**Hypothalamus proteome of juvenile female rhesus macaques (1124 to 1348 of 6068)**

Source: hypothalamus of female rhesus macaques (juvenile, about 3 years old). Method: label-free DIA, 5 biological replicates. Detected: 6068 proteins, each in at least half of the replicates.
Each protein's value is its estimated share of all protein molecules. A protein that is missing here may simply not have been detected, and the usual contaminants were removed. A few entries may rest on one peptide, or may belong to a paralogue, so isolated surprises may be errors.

Rank	Id	Description	Share (ppm)	Found in
1124	ENTPD2	Ectonucleoside triphosphate diphosphohydrolase 2	65	5/5
1125	RPL10	Ribosomal protein L10	65	5/5
1126	VCL	Vinculin	65	5/5
1127	EEF1D	Elongation factor 1-delta	65	5/5
1128	PCYT2	ethanolamine-phosphate cytidylyltransferase	65	5/5
1129	LAMA2	Laminin subunit alpha-2	65	5/5
1130	F6S2N2		65	5/5
1131	PSMC5	26S proteasome regulatory subunit 8	65	5/5
1132	MYO1G	Myosin IG	65	5/5
1133	ISYNA1	Inositol-3-phosphate synthase 1	65	5/5
1134	F6QXH9		65	5/5
1135	G7NA88		64	5/5
1136	GSTT1	glutathione transferase	64	5/5
1137	A0A1D5R848		64	5/5
1138	WDR7	WD repeat-containing protein 7	64	5/5
1139	CAMKK1	calcium/calmodulin-dependent protein kinase	64	5/5
1140	PLS3	Plastin-3	64	5/5
1141	HSBP1	Heat shock factor-binding protein 1	64	4/5
1142	DBN1	Drebrin	64	5/5
1143	NIT1	Deaminated glutathione amidase	64	5/5
1144	VWA5A	von Willebrand factor A domain-containing protein 5A	64	5/5
1145	PCCB	Propionyl-CoA carboxylase beta chain, mitochondrial	64	5/5
1146	EGK_14010	26S proteasome regulatory subunit 7	64	5/5
1147	A0A1D5RB04		64	5/5
1148	F6QN28		63	5/5
1149	ATIC	Bifunctional purine biosynthesis protein ATIC	63	5/5
1150	A0A1D5QAI4		63	5/5
1151	PHACTR1	Phosphatase and actin regulator	63	4/5
1152	F6XLN8		63	5/5
1153	CTTN	Src substrate cortactin	63	5/5
1154	HNRNPH3	Heterogeneous nuclear ribonucleoprotein H3 isoform a	63	5/5
1155	A0A1D5Q3W5		63	5/5
1156	ARFGAP1	ADP-ribosylation factor GTPase-activating protein 1	63	5/5
1157	BCAT1	Branched-chain-amino-acid aminotransferase	63	5/5
1158	RPLP2	Large ribosomal subunit protein P2	63	5/5
1159	PREPL	Prolyl endopeptidase	63	5/5
1160	HNRNPL	Heteroous nuclear ribonucleoprotein L	63	5/5
1161	AHNAK	AHNAK nucleoprotein	63	5/5
1162	PFDN1	Prefoldin subunit 1	63	5/5
1163	POR	NADPH--cytochrome P450 reductase	63	5/5
1164	LYPLA1	Acyl-protein thioesterase 1	63	5/5
1165	RHEB	GTP-binding protein Rheb	63	5/5
1166	STK39	non-specific serine/threonine protein kinase	62	5/5
1167	ATP6AP2	Renin receptor	62	5/5
1168	AGK	Acylglycerol kinase, mitochondrial	62	5/5
1169	CDK5	Cyclin-dependent kinase 5	62	5/5
1170	JAM3	Junctional adhesion molecule C	62	5/5
1171	NARS1	Asparagine--tRNA ligase, cytoplasmic	62	5/5
1172	EGK_14818	Ribosomal protein	62	5/5
1173	CD44	CD44 antigen	62	5/5
1174	DMXL2	Dmx like 2	61	5/5
1175	EGK_02860	Ig-like domain-containing protein	61	5/5
1176	USP14	Ubiquitin carboxyl-terminal hydrolase	61	5/5
1177	EGK_10578	Delta(3,5)-Delta(2,4)-dienoyl-CoA isomerase, mitochondrial	61	5/5
1178	CHL1	Neural cell adhesion molecule L1-like protein	61	5/5
1179	RHOC	Rho-related GTP-binding protein RhoC	61	5/5
1180	RTRAF	RNA transcription, translation and transport factor protein	61	5/5
1181	ETFDH	Electron transfer flavoprotein-ubiquinone oxidoreductase	61	5/5
1182	EGK_09503	Proteasome assembly chaperone 2	61	5/5
1183	F7GKI2		61	5/5
1184	DLG2	Discs large MAGUK scaffold protein 2	61	5/5
1185	A0A1D5R9A4		60	5/5
1186	COPS5	COP9 signalosome complex subunit 5	60	5/5
1187	PFDN5	Prefoldin subunit 5	60	5/5
1188	A0A1D5QRK1		60	5/5
1189	A0A1D5Q3P3		60	5/5
1190	A0A1D5QBV0		60	5/5
1191	NQO1	NAD(P)H dehydrogenase [quinone] 1	60	5/5
1192	SLC25A10	Mitochondrial dicarboxylate carrier	60	5/5
1193	CLASP2	CLIP-associating protein 1	60	5/5
1194	CHDH	Choline dehydrogenase	60	5/5
1195	SRSF1	Serine/arginine-rich splicing factor 1	60	5/5
1196	SUGT1	Protein SGT1 homolog	60	5/5
1197	PSMB5	Proteasome subunit beta	60	5/5
1198	GAD1	Glutamate decarboxylase 1	59	5/5
1199	COL4A3	Collagen type IV alpha 3 chain	59	5/5
1200	MYADM	Myeloid-associated differentiation marker	59	5/5
1201	SLC12A5	Solute carrier family 12 member 5	59	5/5
1202	CHMP5	Charged multivesicular body protein 5	59	5/5
1203	COL1A2	Collagen alpha-2(I) chain	59	5/5
1204	TIMM13	Mitochondrial import inner membrane translocase subunit	59	5/5
1205	PLD3	5'-3' exonuclease PLD3	59	5/5
1206	KIF1A	plus-end-directed kinesin ATPase	58	5/5
1207	EGK_03786	Proliferation-associated protein 2G4	58	5/5
1208	COA6	Cytochrome c oxidase assembly factor 6 homolog	58	5/5
1209	ABR	Active breakpoint cluster region-related protein	58	5/5
1210	A0A1D5Q516		58	5/5
1211	PPFIA2	PTPRF interacting protein alpha 2	58	5/5
1212	A0A1D5Q801		58	5/5
1213	PI4KA	Phosphatidylinositol 4-kinase alpha	58	5/5
1214	PSMA5	Proteasome subunit alpha type	58	5/5
1215	PPIF	Peptidyl-prolyl cis-trans isomerase	58	5/5
1216	CLDN11	Claudin	58	5/5
1217	EGK_09713	Asparagine--tRNA ligase, cytoplasmic	58	5/5
1218	VPS26B	VPS26, retromer complex component B	58	5/5
1219	PPP5C	Serine/threonine-protein phosphatase	58	5/5
1220	YARS1	Tyrosine--tRNA ligase	58	5/5
1221	A0A1D5Q4T5		57	5/5
1222	PACS1	Phosphofurin acidic cluster sorting protein 1	57	5/5
1223	HSD17B4	Peroxisomal multifunctional enzyme type 2	57	5/5
1224	EGK_11536	ADP-ribosylation factor	57	5/5
1225	TIMM10	Mitochondrial import inner membrane translocase subunit	57	5/5
1226	PAK3	Serine/threonine-protein kinase PAK 3	57	5/5
1227	F7H4L0		57	5/5
1228	HIBCH	3-hydroxyisobutyryl-CoA hydrolase	57	5/5
1229	UBQLN1	Ubiquilin 1	56	5/5
1230	F7GJL7		56	5/5
1231	FAM114A1	Family with sequence similarity 114 member A1	56	5/5
1232	A0A1D5RL09		56	5/5
1233	FDPS	Farnesyl pyrophosphate synthase	56	5/5
1234	F6ZCC4		56	5/5
1235	F7CSP8		56	5/5
1236	A0A1D5QWD2		56	5/5
1237	PRKCSH	Glucosidase 2 subunit beta	56	5/5
1238	A0A1D5Q6M9		56	5/5
1239	TXNL1	Thioredoxin-like protein 1	56	5/5
1240	SV2B	Synaptic vesicle glycoprotein 2B	55	5/5
1241	CAPN2	Calpain-2 catalytic subunit	55	5/5
1242	A0A1D5QY92		55	5/5
1243	MYH9	Myosin-9	55	5/5
1244	ABCB8	Mitochondrial potassium channel ATP-binding subunit	55	5/5
1245	ELOA	Large ribosomal subunit protein uL5	55	5/5
1246	HNRNPA0	Heterogeneous nuclear ribonucleoprotein A0	55	5/5
1247	RBMX	Heterogeneous nuclear ribonucleoprotein G isoform 1	54	5/5
1248	DBNL	Drebrin-like protein	54	5/5
1249	A0A1D5R5B2		54	5/5
1250	SGTB	Small glutamine-rich tetratricopeptide repeat-containing protein beta	54	5/5
1251	GSK3B	Glycogen synthase kinase-3 beta	54	5/5
1252	A0A1D5RJN2		54	5/5
1253	F7D9J7		54	5/5
1254	DENR	Density-regulated protein	54	5/5
1255	ABI1	Abl interactor 1	54	5/5
1256	RPS8	40S ribosomal protein S8	54	5/5
1257	A0A1D5Q690		54	5/5
1258	NDRG3	NDRG family member 3	54	5/5
1259	F7F8K7		54	5/5
1260	CSNK2B	Casein kinase II subunit beta	54	5/5
1261	MAPK10	Stress-activated protein kinase JNK	53	5/5
1262	VPS26A	VPS26, retromer complex component A	53	5/5
1263	KHSRP	Far upstream element-binding protein 2	53	5/5
1264	F6V558		53	5/5
1265	CAB39	Calcium-binding protein 39	53	5/5
1266	CDK17	cyclin-dependent kinase	53	5/5
1267	F6S3E9		53	5/5
1268	RPS11	Small ribosomal subunit protein uS17	53	5/5
1269	CACNA2D2	Calcium voltage-gated channel auxiliary subunit alpha2delta 2	53	5/5
1270	ENDOD1	Endonuclease domain containing 1	53	5/5
1271	CRYL1	L-gulonate 3-dehydrogenase	53	5/5
1272	SST	Somatostatin	53	4/5
1273	PLXNA4	Plexin-A4	53	5/5
1274	A0A1D5Q490		53	5/5
1275	STXBP6	Syntaxin-binding protein 6	53	5/5
1276	F6W4A3		53	5/5
1277	ACADSB	Short/branched chain specific acyl-CoA dehydrogenase, mitochondrial	53	5/5
1278	DHRS1	Dehydrogenase/reductase SDR family member 1	53	5/5
1279	RHOT1	Mitochondrial Rho GTPase	52	5/5
1280	A0A1D5QQE2		52	5/5
1281	F6RZL6		52	5/5
1282	SNTB1	Beta-1-syntrophin	52	5/5
1283	A0A1D5QXP2		51	4/5
1284	RPL6	60S ribosomal protein L6	51	5/5
1285	PSMD8	26S proteasome non-ATPase regulatory subunit 8	51	5/5
1286	BRK1	Protein BRICK1	51	5/5
1287	HINT3	Adenosine 5'-monophosphoramidase HINT3	51	5/5
1288	AGAP3	ArfGAP with GTPase domain, ankyrin repeat and PH domain 3	51	5/5
1289	A2M	Alpha-2-macroglobulin	51	5/5
1290	GNA13	G protein subunit alpha 13	51	5/5
1291	NAXD	ATP-dependent (S)-NAD(P)H-hydrate dehydratase	51	5/5
1292	F7ERJ8		51	5/5
1293	PSMD2	26S proteasome non-ATPase regulatory subunit 2	51	5/5
1294	F7FNK7	40S ribosomal protein S25	51	5/5
1295	H9EQC8		51	5/5
1296	F6SSZ5		51	5/5
1297	EGK_12517	Serine/threonine-protein phosphatase CPPED1	51	5/5
1298	RPH3A	Rabphilin-3A	51	5/5
1299	CMAS	N-acylneuraminate cytidylyltransferase	51	5/5
1300	CAPS	Calcyphosin	51	5/5
1301	XRCC6	X-ray repair cross-complementing protein 6	50	5/5
1302	GSTK1	Glutathione S-transferase kappa	50	5/5
1303	MRPS36	28S ribosomal protein S36, mitochondrial	50	5/5
1304	COX8A	Cytochrome c oxidase subunit 8	50	4/5
1305	F7DBT5		50	5/5
1306	F7HLH9		50	5/5
1307	EPS15L1	Epidermal growth factor receptor substrate 15-like 1	50	5/5
1308	LOC702125	AAA+ ATPase domain-containing protein	50	5/5
1309	MTPN	Myotrophin	50	5/5
1310	ANK3	Ankyrin 3	50	5/5
1311	PFDN6	Prefoldin subunit 6	50	5/5
1312	NAGK	N-acetyl-D-glucosamine kinase	50	5/5
1313	ESYT1	Extended synaptotagmin-1	50	5/5
1314	RPS19	Small ribosomal subunit protein eS19	50	5/5
1315	PAICS	Bifunctional phosphoribosylaminoimidazole carboxylase/phosphoribosylaminoimidazole succinocarboxamide synthetase	50	5/5
1316	BBS2	Bardet-Biedl syndrome 2 protein homolog	50	5/5
1317	CLIP2	CAP-Gly domain containing linker protein 2	50	5/5
1318	TLN2	Talin 2	50	5/5
1319	LNPK	Endoplasmic reticulum junction formation protein lunapark	49	5/5
1320	I2CYY2		49	5/5
1321	TPD52	Tumor protein D52	49	5/5
1322	CAND2	Cullin-associated NEDD8-dissociated protein 2 isoform 1	49	5/5
1323	RPL23	Large ribosomal subunit protein uL14	49	5/5
1324	THEM4	Acyl-coenzyme A thioesterase THEM4	49	5/5
1325	RCN2	Reticulocalbin-3	49	5/5
1326	H9FUK7		49	5/5
1327	MAP6D1	MAP6 domain containing 1	49	5/5
1328	MAG	Myelin-associated glycoprotein	49	5/5
1329	KPNA6	Importin subunit alpha	49	5/5
1330	AP3M2	AP-3 complex subunit mu-2	49	5/5
1331	RNF34	E3 ubiquitin-protein ligase RNF34	49	5/5
1332	ANXA4	Annexin	49	5/5
1333	F7HKR1		49	5/5
1334	CRKL	Crk-like protein	49	5/5
1335	LOC106999718	40S ribosomal protein S26	49	5/5
1336	SRSF7	Serine and arginine rich splicing factor 7	49	5/5
1337	A0A1D5Q5D5		48	5/5
1338	ILF3	Interleukin enhancer binding factor 3	48	5/5
1339	MAT2B	Methionine adenosyltransferase 2 subunit beta	48	5/5
1340	PSMB7	Proteasome subunit beta	48	5/5
1341	VBP1	Prefoldin subunit 3	48	5/5
1342	A0A1D5RAS1		48	5/5
1343	PTPRD	Receptor-type tyrosine-protein phosphatase delta	48	5/5
1344	A0A1D5RJ26		48	5/5
1345	NDUFB1	NADH dehydrogenase [ubiquinone] 1 beta subcomplex subunit 1	48	5/5
1346	EGK_14450	Desmoplakin	48	5/5
1347	GRHPR	Glyoxylate reductase/hydroxypyruvate reductase	48	5/5
1348	CTNND2	Catenin delta-2	48	5/5